**ALDOC Fructose-bisphosphate aldolase, Canis lupus**

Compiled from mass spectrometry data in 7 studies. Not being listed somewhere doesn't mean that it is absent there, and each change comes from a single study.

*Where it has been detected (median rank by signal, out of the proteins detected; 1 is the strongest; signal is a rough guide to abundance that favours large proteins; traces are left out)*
- cerebrospinal fluid — rank 190 of 1000 (1 study)
- mammary tumor — rank 450 of 2000 (1 study)
- SI-6 cells (Canis lupus familiaris with Influenza A virus) — rank 460 of 1300 (1 study)
- MDCK cells (Canis lupus familiaris with Influenza A virus) — rank 660 of 1300 (1 study)
- endothelial colony-forming cells — rank 2100 of 7200 (1 study)

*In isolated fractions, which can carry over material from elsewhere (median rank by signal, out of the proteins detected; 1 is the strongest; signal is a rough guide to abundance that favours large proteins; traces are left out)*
- distal colon, mucus — rank 170 of 3600 (1 study)
- proximal colon, mucus — rank 170 of 3200 (1 study)
- cecum, mucus — rank 190 of 2700 (1 study)
- cerebrospinal fluid, SEC fraction 5 — rank 200 of 1200 (1 study)
- ileum, mucus — rank 360 of 3100 (1 study)
- jejunum, mucus — rank 380 of 3500 (1 study)
- duodenum, mucus — rank 390 of 3300 (1 study)
- cerebrospinal fluid, depleted of abundant proteins — rank 270 of 1100 (1 study)
- cerebrospinal fluid, extracellular vesicles — rank 300 of 1300 (1 study)
- dog uterine stromal cells, extracellular vesicles — rank 530 of 2200 (1 study)

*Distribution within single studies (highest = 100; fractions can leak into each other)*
- fractions of cerebrospinal fluid: whole 100, SEC fraction 5 59, depleted of abundant proteins 55, extracellular vesicles 47, down to SEC fraction 4 2

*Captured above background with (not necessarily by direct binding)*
- Pals1-APEX2-EGFP with H2O2 (0 min) vs no-peroxide control — streptavidin pull-downs of APEX2 proximity-labelled proteins from MDCK-II cells — 28-fold (n=3)

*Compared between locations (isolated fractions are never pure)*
- SEC fraction 3 (EV-enriched) vs intact CSF — pooled cerebrospinal fluid from dogs — 1.8-fold lower (n=3)
- SEC fraction 3 vs SEC fraction 4 — pooled cerebrospinal fluid from dogs — 11-fold higher (n=3)